**Protein phosphatase 4 regulatory subunit 3B (PPP4R3B), Sus scrofa [A0A287AXZ2]**

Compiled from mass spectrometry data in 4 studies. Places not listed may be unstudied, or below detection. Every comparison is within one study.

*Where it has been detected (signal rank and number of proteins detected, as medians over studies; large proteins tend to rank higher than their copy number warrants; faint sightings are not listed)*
* pancreatic ductal organoids [#2800 of 8300 (1 study)]
* pancreas [#2400 of 6000 (1 study)]
* stomach pylorus [#2000 of 3000 (1 study)]
* endometrium [#3000 of 5100 (1 study)]